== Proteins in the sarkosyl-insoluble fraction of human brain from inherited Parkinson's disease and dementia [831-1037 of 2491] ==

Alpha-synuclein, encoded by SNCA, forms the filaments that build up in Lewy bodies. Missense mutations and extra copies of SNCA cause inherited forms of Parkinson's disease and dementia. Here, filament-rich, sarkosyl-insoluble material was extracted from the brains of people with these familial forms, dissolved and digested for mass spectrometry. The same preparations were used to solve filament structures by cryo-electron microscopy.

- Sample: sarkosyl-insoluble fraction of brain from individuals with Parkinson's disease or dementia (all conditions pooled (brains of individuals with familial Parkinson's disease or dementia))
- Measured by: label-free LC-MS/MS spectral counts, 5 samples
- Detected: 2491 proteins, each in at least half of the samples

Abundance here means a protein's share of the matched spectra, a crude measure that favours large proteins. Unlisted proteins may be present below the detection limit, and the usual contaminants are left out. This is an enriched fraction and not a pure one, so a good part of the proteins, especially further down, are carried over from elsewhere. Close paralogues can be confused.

HPRT1 (Hypoxanthine-guanine phosphoribosyltransferase) [P00492]: 0.028%, usual location: cytoplasm; DNAJC6 (Auxilin) [O75061]: 0.028%, usual location: cytoplasmic vesicle and clathrin-coated vesicle; LMNB2 (Lamin-B2) [Q03252]: 0.028%, detected in 4 of 5, usual location: nucleus; CD47 (Leukocyte surface antigen CD47) [Q08722]: 0.028%, usual location: cell membrane; AP2S1 (AP-2 complex subunit sigma) [P53680]: 0.028%, usual location: cell membrane and membrane; ATG2B (Autophagy-related protein 2 homolog B) [Q96BY7]: 0.028%, usual location: preautophagosomal structure membrane and lipid droplet; SFXN1 (Sideroflexin-1) [Q9H9B4]: 0.028%, usual location: mitochondrion; FARSB (Phenylalanine--tRNA ligase beta subunit) [Q9NSD9]: 0.028%, usual location: cytoplasm; NDUFA9 (NADH dehydrogenase [ubiquinone] 1 alpha subcomplex subunit 9, mitochondrial) [Q16795]: 0.028%, usual location: mitochondrion; SLC17A7 (Vesicular glutamate transporter 1) [Q9P2U7]: 0.028%, usual location: cytoplasmic vesicle and secretory vesicle; TANC2 (Protein TANC2) [Q9HCD6]: 0.028%, usual location: cell projection and dendritic spine; CAPRIN1 (Caprin-1) [Q14444]: 0.028%, detected in 4 of 5, usual location: cytoplasm and cytoplasmic ribonucleoprotein granule; PDE12 (2',5'-phosphodiesterase 12) [Q6L8Q7]: 0.028%, usual location: mitochondrion; SKIC2 (Superkiller complex protein 2) [Q15477]: 0.028%, usual location: nucleus and cytoplasm; CMAS (N-acylneuraminate cytidylyltransferase) [Q8NFW8]: 0.027%, usual location: nucleus; LANCL1 (Glutathione S-transferase LANCL1) [O43813]: 0.027%, usual location: cytoplasm and cell membrane; SLC12A2 (Solute carrier family 12 member 2) [P55011]: 0.027%, usual location: basolateral cell membrane; RBFOX2 (RNA binding protein fox-1 homolog 2) [O43251]: 0.027%, usual location: nucleus and cytoplasm; FARP1 (FERM, ARHGEF and pleckstrin domain-containing protein 1) [Q9Y4F1]: 0.027%, usual location: cell membrane and synapse; NCOA7 (Nuclear receptor coactivator 7) [Q8NI08]: 0.027%, usual location: nucleus; LRRC47 (Leucine-rich repeat-containing protein 47) [Q8N1G4]: 0.027%; PTGR3 (Prostaglandin reductase 3) [Q8N4Q0]: 0.027%, usual location: peroxisome.
PTPA (Serine/threonine-protein phosphatase 2A activator) [Q15257]: 0.027%, usual location: cytoplasm and nucleus; GOLGA4 (Golgin subfamily A member 4) [Q13439]: 0.027%, detected in 4 of 5, usual location: cytoplasm and Golgi; ACADVL (Very long-chain specific acyl-CoA dehydrogenase, mitochondrial) [P49748]: 0.027%, detected in 4 of 5, usual location: mitochondrion; PA2G4 (Proliferation-associated protein 2G4) [Q9UQ80]: 0.027%, usual location: cytoplasm and nucleus; CORO1C (Coronin-1C) [Q9ULV4]: 0.027%, usual location: cell membrane and cell projection; HIP1R (Huntingtin-interacting protein 1-related protein) [O75146]: 0.027%, usual location: cytoplasm and perinuclear region; CAND1 (Cullin-associated NEDD8-dissociated protein 1) [Q86VP6]: 0.027%, usual location: cytoplasm and nucleus; DHX30 (ATP-dependent RNA helicase DHX30) [Q7L2E3]: 0.027%, usual location: cytoplasm and mitochondrion; GNG7 (Guanine nucleotide-binding protein G(I)/G(S)/G(O) subunit gamma-7) [O60262]: 0.027%, usual location: cell membrane; FBXO2 (F-box only protein 2) [Q9UK22]: 0.027%, usual location: cytoplasm and microsome membrane; GRIA2 (Glutamate receptor 2) [P42262]: 0.027%, usual location: cell membrane and postsynaptic cell membrane; SAR1A (Small COPII coat GTPase SAR1A) [Q9NR31]: 0.027%, usual location: endoplasmic reticulum and Golgi; SH3GL3 (Endophilin-A3) [Q99963]: 0.027%, detected in 4 of 5, usual location: cytoplasm and early endosome membrane; PKP4 (Plakophilin-4) [Q99569]: 0.027%, usual location: cell junction and desmosome; BCLAF1 (Bcl-2-associated transcription factor 1) [Q9NYF8]: 0.027%, usual location: cytoplasm and nucleus; PSMA5 (Proteasome subunit alpha type-5) [P28066]: 0.027%, usual location: cytoplasm and nucleus; COPB2 (Coatomer subunit beta') [P35606]: 0.027%, usual location: cytoplasm and cytosol; MCTS1 (Malignant T-cell-amplified sequence 1) [Q9ULC4]: 0.027%, usual location: cytoplasm; COL1A1 (Collagen alpha-1(I) chain) [P02452]: 0.027%, detected in 4 of 5, usual location: secreted and extracellular space; RUFY2 (RUN and FYVE domain-containing protein 2) [Q8WXA3]: 0.027%, usual location: nucleus; PELO (Protein pelota homolog) [Q9BRX2]: 0.027%, usual location: cytoplasm; EIF5 (Eukaryotic translation initiation factor 5) [P55010]: 0.027%, usual location: cytoplasm.
MYEF2 (Myelin expression factor 2) [Q9P2K5]: 0.026%, usual location: nucleus; GNAZ (Guanine nucleotide-binding protein G(z) subunit alpha) [P19086]: 0.026%, usual location: membrane; RB1CC1 (RB1-inducible coiled-coil protein 1) [Q8TDY2]: 0.026%, usual location: nucleus and cytoplasm; RASAL2 (Ras GTPase-activating protein nGAP) [Q9UJF2]: 0.026%; RPL15 (Large ribosomal subunit protein eL15) [P61313]: 0.026%, usual location: cytoplasm; TAGLN (Transgelin) [Q01995]: 0.026%, usual location: cytoplasm; COQ8A (Atypical kinase COQ8A, mitochondrial) [Q8NI60]: 0.026%, usual location: mitochondrion; ILF3 (Interleukin enhancer-binding factor 3) [Q12906]: 0.026%, detected in 4 of 5, usual location: nucleus and nucleolus; BPHL (Serine hydrolase BPHL) [Q86WA6]: 0.026%, detected in 4 of 5, usual location: mitochondrion; DYNC1I1 (Cytoplasmic dynein 1 intermediate chain 1) [O14576]: 0.026%, usual location: cytoplasm and chromosome; PSMB1 (Proteasome subunit beta type-1) [P20618]: 0.026%, usual location: cytoplasm and nucleus; NDUFS6 (NADH dehydrogenase [ubiquinone] iron-sulfur protein 6, mitochondrial) [O75380]: 0.026%, usual location: mitochondrion; PHB2 (Prohibitin-2) [Q99623]: 0.026%, usual location: mitochondrion and cytoplasm; ATP6V0D1 (V-type proton ATPase subunit d 1) [P61421]: 0.026%, usual location: membrane and lysosome; PSD (PH and SEC7 domain-containing protein 1) [A5PKW4]: 0.026%, usual location: cell membrane and cell projection; NAV1 (Neuron navigator 1) [Q8NEY1]: 0.026%, usual location: cytoplasm and cytoskeleton; ACTN1 (Alpha-actinin-1) [P12814]: 0.026%, usual location: cytoplasm and cytoskeleton; RPS3 (Small ribosomal subunit protein uS3) [P23396]: 0.026%, usual location: cytoplasm and nucleus; ARHGEF6 (Rho guanine nucleotide exchange factor 6) [Q15052]: 0.026%, usual location: cell projection and lamellipodium; OXSR1 (Serine/threonine-protein kinase OSR1) [O95747]: 0.026%, usual location: cytoplasm; HINT1 (Adenosine 5'-monophosphoramidase HINT1) [P49773]: 0.026%, usual location: cytoplasm and nucleus; PPIL3 (Peptidyl-prolyl cis-trans isomerase-like 3) [Q9H2H8]: 0.026%.
BSG (Basigin) [P35613]: 0.026%, usual location: melanosome and cell membrane; CTSB (Cathepsin B) [P07858]: 0.026%, usual location: lysosome and melanosome; KIF2A (Kinesin-like protein KIF2A) [O00139]: 0.026%, usual location: cytoplasm and cytoskeleton; GLO1 (Lactoylglutathione lyase) [Q04760]: 0.026%; GPX4 (Phospholipid hydroperoxide glutathione peroxidase GPX4) [P36969]: 0.025%, usual location: mitochondrion and cytoplasm; ANXA5 (Annexin A5) [P08758]: 0.025%; CPNE6 (Copine-6) [O95741]: 0.025%, usual location: cytoplasm and cell membrane; ABLIM2 (Actin-binding LIM protein 2) [Q6H8Q1]: 0.025%, detected in 4 of 5, usual location: cytoplasm; DARS1 (Aspartate--tRNA ligase, cytoplasmic) [P14868]: 0.025%, usual location: cytoplasm and cytosol; ACSL6 (Long-chain-fatty-acid--CoA ligase 6) [Q9UKU0]: 0.025%, usual location: mitochondrion and peroxisome; SH3PXD2A (SH3 and PX domain-containing protein 2A) [Q5TCZ1]: 0.025%, usual location: cytoplasm and cell projection; SKP1 (S-phase kinase-associated protein 1) [P63208]: 0.025%; AGAP3 (Arf-GAP with GTPase, ANK repeat and PH domain-containing protein 3) [Q96P47]: 0.025%, usual location: cytoplasm; CADM2 (Cell adhesion molecule 2) [Q8N3J6]: 0.025%, usual location: cell membrane and synapse; CAMKK2 (Calcium/calmodulin-dependent protein kinase kinase 2) [Q96RR4]: 0.025%, usual location: nucleus and cytoplasm; COPS2 (COP9 signalosome complex subunit 2) [P61201]: 0.025%, usual location: cytoplasm and nucleus; ATP2B3 (Plasma membrane calcium-transporting ATPase 3) [Q16720]: 0.025%, detected in 4 of 5, usual location: cell membrane and presynaptic cell membrane; PRKDC (DNA-dependent protein kinase catalytic subunit) [P78527]: 0.025%, detected in 4 of 5, usual location: nucleus and nucleolus; RBP7 (Retinoid-binding protein 7) [Q96R05]: 0.025%, usual location: cytoplasm; PRDX3 (Thioredoxin-dependent peroxide reductase, mitochondrial) [P30048]: 0.025%, usual location: mitochondrion and cytoplasm; VTA1 (Vacuolar protein sorting-associated protein VTA1 homolog) [Q9NP79]: 0.025%, usual location: cytoplasm and endosome membrane; NIT2 (Omega-amidase NIT2) [Q9NQR4]: 0.025%, usual location: cytoplasm.
ZC3H7B (Zinc finger CCCH domain-containing protein 7B) [Q9UGR2]: 0.025%, usual location: nucleus; ARHGAP39 (Rho GTPase-activating protein 39) [Q9C0H5]: 0.025%, usual location: nucleus; AGPS (Alkyldihydroxyacetonephosphate synthase, peroxisomal) [O00116]: 0.025%, usual location: peroxisome; CALM1 (Calmodulin-1) [P0DP23]: 0.025%, usual location: cytoplasm and cytoskeleton; COTL1 (Coactosin-like protein) [Q14019]: 0.025%, usual location: cytoplasm and cytoskeleton; SART3 (Spliceosome associated factor 3, U4/U6 recycling protein) [Q15020]: 0.025%, detected in 4 of 5, usual location: nucleus and nucleoplasm; ISCA1 (Iron-sulfur cluster assembly 1 homolog, mitochondrial) [Q9BUE6]: 0.025%, usual location: mitochondrion; RNF214 (RING finger protein 214) [Q8ND24]: 0.025%, detected in 4 of 5; UBA6 (Ubiquitin-like modifier-activating enzyme 6) [A0AVT1]: 0.025%, detected in 4 of 5; HMGB1 (High mobility group protein B1) [P09429]: 0.025%, usual location: nucleus and chromosome; GAS7 (Growth arrest-specific protein 7) [O60861]: 0.025%, detected in 4 of 5, usual location: cytoplasm; GPHN (Gephyrin) [Q9NQX3]: 0.025%, usual location: postsynaptic cell membrane and cell membrane; ITSN2 (Intersectin-2) [Q9NZM3]: 0.025%, usual location: cytoplasm; ABCF2 (ATP-binding cassette sub-family F member 2) [Q9UG63]: 0.025%, detected in 4 of 5; PIK3R1 (Phosphatidylinositol 3-kinase regulatory subunit alpha) [P27986]: 0.025%; PCNT (Pericentrin) [O95613]: 0.024%, detected in 4 of 5, usual location: cytoplasm and cytoskeleton; TPPP3 (Tubulin polymerization-promoting protein family member 3) [Q9BW30]: 0.024%, usual location: cytoplasm and cytoskeleton; EPB41L4B (Band 4.1-like protein 4B) [Q9H329]: 0.024%, detected in 4 of 5, usual location: cytoplasm and cell junction; SON (Protein SON) [P18583]: 0.024%, usual location: nucleus; COL14A1 (Collagen alpha-1(XIV) chain) [Q05707]: 0.024%, detected in 3 of 5, usual location: secreted and extracellular space; TRMT10C (tRNA methyltransferase 10 homolog C) [Q7L0Y3]: 0.024%, usual location: mitochondrion; AFG1L (AFG1-like ATPase) [Q8WV93]: 0.024%, usual location: mitochondrion.
ANXA1 (Annexin A1) [P04083]: 0.024%, detected in 4 of 5, usual location: nucleus and cytoplasm; UQCRC1 (Cytochrome b-c1 complex subunit 1, mitochondrial) [P31930]: 0.024%, usual location: mitochondrion; TBC1D15 (TBC1 domain family member 15) [Q8TC07]: 0.024%, usual location: cytoplasm; ETFA (Electron transfer flavoprotein subunit alpha, mitochondrial) [P13804]: 0.024%, usual location: mitochondrion; PDHA1 (Pyruvate dehydrogenase E1 component subunit alpha, somatic form, mitochondrial) [P08559]: 0.024%, usual location: mitochondrion; RTN3 (Reticulon-3) [O95197]: 0.024%, usual location: endoplasmic reticulum and Golgi; ACOT1 (Acyl-coenzyme A thioesterase 1) [Q86TX2]: 0.024%, detected in 4 of 5, usual location: cytoplasm and cytosol; CRKL (Crk-like protein) [P46109]: 0.024%; COX6B1 (Cytochrome c oxidase subunit 6B1) [P14854]: 0.024%, usual location: mitochondrion; USP4 (Ubiquitin carboxyl-terminal hydrolase 4) [Q13107]: 0.024%, detected in 4 of 5, usual location: cytoplasm and nucleus; PPM1K (Protein phosphatase Mn(2+)-dependent 1K) [Q8N3J5]: 0.024%, usual location: mitochondrion; ACAA1 (3-ketoacyl-CoA thiolase, peroxisomal) [P09110]: 0.024%, usual location: peroxisome; USP9X (Ubiquitin carboxyl-terminal hydrolase 9X) [Q93008]: 0.024%, usual location: cytoplasm and cytosol; DYNLL1 (Dynein light chain 1, cytoplasmic) [P63167]: 0.024%, usual location: cytoplasm and cytoskeleton; MAOB (Amine oxidase [flavin-containing] B) [P27338]: 0.024%, usual location: mitochondrion; PDPK1 (3-phosphoinositide-dependent protein kinase 1) [O15530]: 0.024%, detected in 4 of 5, usual location: cytoplasm and nucleus; IGHA1 (Immunoglobulin heavy constant alpha 1) [P01876]: 0.024%, usual location: secreted and cell membrane; GNAI2 (Guanine nucleotide-binding protein G(i) subunit alpha-2) [P04899]: 0.024%, usual location: cytoplasm and cytoskeleton; GPRIN1 (G protein-regulated inducer of neurite outgrowth 1) [Q7Z2K8]: 0.024%, detected in 4 of 5, usual location: cell membrane and cell projection; WARS2 (Tryptophan--tRNA ligase, mitochondrial) [Q9UGM6]: 0.024%, usual location: mitochondrion; PSMB7 (Proteasome subunit beta type-7) [Q99436]: 0.024%, usual location: cytoplasm and nucleus; LLGL1 (Lethal(2) giant larvae protein homolog 1) [Q15334]: 0.024%, usual location: early endosome membrane and Golgi.
DDX46 (Probable ATP-dependent RNA helicase DDX46) [Q7L014]: 0.024%, usual location: nucleus and cajal body; STRN4 (Striatin-4) [Q9NRL3]: 0.024%, usual location: cytoplasm; PLCB1 (1-phosphatidylinositol 4,5-bisphosphate phosphodiesterase beta-1) [Q9NQ66]: 0.024%, usual location: nucleus and cytoplasm; KCNAB2 (Voltage-gated potassium channel subunit beta-2) [Q13303]: 0.024%, usual location: cytoplasm and membrane; MYRIP (Rab effector MyRIP) [Q8NFW9]: 0.024%, detected in 4 of 5, usual location: cytoplasm and perinuclear region; SEC31A (Protein transport protein Sec31A) [O94979]: 0.023%, usual location: cytoplasm and cytoplasmic vesicle; PAICS (Bifunctional phosphoribosylaminoimidazole carboxylase/phosphoribosylaminoimidazole succinocarboxamide synthetase) [P22234]: 0.023%; GRSF1 (G-rich sequence factor 1) [Q12849]: 0.023%, usual location: mitochondrion and cytoplasm; PURA (Transcriptional activator protein Pur-alpha) [Q00577]: 0.023%, usual location: nucleus; AP2A2 (AP-2 complex subunit alpha-2) [O94973]: 0.023%, usual location: cell membrane and membrane; IQGAP1 (Ras GTPase-activating-like protein IQGAP1) [P46940]: 0.023%, usual location: cell membrane and nucleus; MRTFB (Myocardin-related transcription factor B) [Q9ULH7]: 0.023%, usual location: nucleus; BLVRA (Biliverdin reductase A) [P53004]: 0.023%, usual location: cytoplasm and cytosol; POR (NADPH--cytochrome P450 reductase) [P16435]: 0.023%, usual location: endoplasmic reticulum; MTPN (Myotrophin) [P58546]: 0.023%, usual location: cytoplasm and nucleus; SLC25A22 (Mitochondrial glutamate carrier 1) [Q9H936]: 0.023%, usual location: mitochondrion; FBL (rRNA 2'-O-methyltransferase fibrillarin) [P22087]: 0.023%, usual location: nucleus and nucleolus; ALDH1A1 (Aldehyde dehydrogenase 1A1) [P00352]: 0.023%, usual location: cytoplasm and cytosol; CRYZ (Quinone oxidoreductase) [Q08257]: 0.023%, usual location: cytoplasm; PITPNA (Phosphatidylinositol transfer protein alpha isoform) [Q00169]: 0.023%, detected in 4 of 5, usual location: cytoplasm and nucleus; ATP5ME (ATP synthase F(0) complex subunit e, mitochondrial) [P56385]: 0.023%, usual location: mitochondrion; ATP4A (Potassium-transporting ATPase alpha chain 1) [P20648]: 0.023%, detected in 4 of 5, usual location: apical cell membrane.
MAG (Myelin-associated glycoprotein) [P20916]: 0.023%, usual location: cell membrane and membrane raft; DNAJB1 (DnaJ homolog subfamily B member 1) [P25685]: 0.023%, detected in 4 of 5, usual location: cytoplasm and nucleus; L1CAM (Neural cell adhesion molecule L1) [P32004]: 0.023%, detected in 4 of 5, usual location: cell membrane and cell projection; SGTA (Small glutamine-rich tetratricopeptide repeat-containing protein alpha) [O43765]: 0.023%, usual location: cytoplasm and nucleus; NTRK2 (BDNF/NT-3 growth factors receptor) [Q16620]: 0.023%, usual location: cell membrane and endosome membrane; UBR1 (E3 ubiquitin-protein ligase UBR1) [Q8IWV7]: 0.023%, usual location: cytoplasm and cytosol; KIFAP3 (Kinesin-associated protein 3) [Q92845]: 0.023%; GNA11 (Guanine nucleotide-binding protein subunit alpha-11) [P29992]: 0.023%, usual location: cell membrane and cytoplasm; TTLL12 (Tubulin--tyrosine ligase-like protein 12) [Q14166]: 0.023%, usual location: cytoplasm and midbody; RDH11 (Retinol dehydrogenase 11) [Q8TC12]: 0.023%, usual location: endoplasmic reticulum; ANLN (Anillin) [Q9NQW6]: 0.023%, detected in 4 of 5, usual location: nucleus and cytoplasm; PRKAR1A (cAMP-dependent protein kinase type I-alpha regulatory subunit) [P10644]: 0.023%, usual location: cell membrane; ARFGAP1 (ADP-ribosylation factor GTPase-activating protein 1) [Q8N6T3]: 0.023%, usual location: cytoplasm and Golgi; AKT1 (RAC-alpha serine/threonine-protein kinase) [P31749]: 0.023%, usual location: cytoplasm and nucleus; SRRT (Serrate RNA effector molecule homolog) [Q9BXP5]: 0.023%, usual location: nucleus and nucleoplasm; CACNA1E (Voltage-dependent R-type calcium channel subunit alpha-1E) [Q15878]: 0.023%, detected in 4 of 5, usual location: membrane; STXBP3 (Syntaxin-binding protein 3) [O00186]: 0.023%, usual location: cytoplasm and cytosol; CDK18 (Cyclin-dependent kinase 18) [Q07002]: 0.023%; PGBD5 (PiggyBac transposable element-derived protein 5) [Q8N414]: 0.022%, usual location: nucleus; PPP5C (Serine/threonine-protein phosphatase 5) [P53041]: 0.022%, usual location: nucleus and cytoplasm; NDRG2 (Protein NDRG2) [Q9UN36]: 0.022%, detected in 4 of 5, usual location: cytoplasm and perinuclear region; VPS13C (Intermembrane lipid transfer protein VPS13C) [Q709C8]: 0.022%, usual location: mitochondrion and lipid droplet.
CYRIA (CYFIP-related Rac1 interactor A) [Q9H0Q0]: 0.022%, usual location: membrane; SH3GLB2 (Endophilin-B2) [Q9NR46]: 0.022%, usual location: cytoplasm; G6PD (Glucose-6-phosphate 1-dehydrogenase) [P11413]: 0.022%, usual location: cytoplasm and cytosol; ACACA (Acetyl-CoA carboxylase 1) [Q13085]: 0.022%, usual location: cytoplasm and cytosol; FKBP3 (Peptidyl-prolyl cis-trans isomerase FKBP3) [Q00688]: 0.022%, detected in 4 of 5, usual location: nucleus; AKAP10 (A-kinase anchor protein 10, mitochondrial) [O43572]: 0.022%, usual location: mitochondrion and membrane; LRP1 (Prolow-density lipoprotein receptor-related protein 1) [Q07954]: 0.022%, usual location: cell membrane and membrane; ITPKA (Inositol-trisphosphate 3-kinase A) [P23677]: 0.022%, usual location: cytoplasm and cytoskeleton; RAB33A (Ras-related protein Rab-33A) [Q14088]: 0.022%, usual location: cell membrane; HADH (Hydroxyacyl-coenzyme A dehydrogenase, mitochondrial) [Q16836]: 0.022%, usual location: mitochondrion; ANXA2 (Annexin A2) [P07355]: 0.022%, usual location: secreted and extracellular space; MYO6 (Unconventional myosin-VI) [Q9UM54]: 0.022%, usual location: Golgi and nucleus; COL4A2 (Collagen alpha-2(IV) chain) [P08572]: 0.022%, detected in 4 of 5, usual location: secreted and extracellular space; EXOC7 (Exocyst complex component 7) [Q9UPT5]: 0.022%, usual location: cytoplasm and cytosol; TSC1 (Hamartin) [Q92574]: 0.022%, detected in 4 of 5, usual location: lysosome and cytoplasm; PCYT2 (Ethanolamine-phosphate cytidylyltransferase) [Q99447]: 0.022%; RAB11FIP5 (Rab11 family-interacting protein 5) [Q9BXF6]: 0.022%, usual location: cytoplasm and recycling endosome membrane; PTBP2 (Polypyrimidine tract-binding protein 2) [Q9UKA9]: 0.022%, usual location: nucleus; CAPZA1 (F-actin-capping protein subunit alpha-1) [P52907]: 0.022%, usual location: cytoplasm and cytoskeleton; NUBPL (Iron-sulfur cluster transfer protein NUBPL) [Q8TB37]: 0.022%, usual location: mitochondrion; DNAJA3 (DnaJ homolog subfamily A member 3, mitochondrial) [Q96EY1]: 0.022%, detected in 4 of 5, usual location: mitochondrion and cytoplasm; COX4I1 (Cytochrome c oxidase subunit 4 isoform 1, mitochondrial) [P13073]: 0.022%, usual location: mitochondrion.
NDUFS2 (NADH dehydrogenase [ubiquinone] iron-sulfur protein 2, mitochondrial) [O75306]: 0.022%, detected in 4 of 5, usual location: mitochondrion; PTBP1 (Polypyrimidine tract-binding protein 1) [P26599]: 0.021%, detected in 4 of 5, usual location: nucleus; PRMT1 (Protein arginine N-methyltransferase 1) [Q99873]: 0.021%, usual location: nucleus and nucleoplasm; UBE2M (NEDD8-conjugating enzyme Ubc12) [P61081]: 0.021%; PREP (Prolyl endopeptidase) [P48147]: 0.021%, usual location: cytoplasm; NDUFA8 (NADH dehydrogenase [ubiquinone] 1 alpha subcomplex subunit 8) [P51970]: 0.021%, usual location: mitochondrion; RAB18 (Ras-related protein Rab-18) [Q9NP72]: 0.021%, usual location: endoplasmic reticulum and Golgi; VPS26B (Vacuolar protein sorting-associated protein 26B) [Q4G0F5]: 0.021%, usual location: cytoplasm and membrane; VAPB (Vesicle-associated membrane protein-associated protein B/C) [O95292]: 0.021%, usual location: endoplasmic reticulum.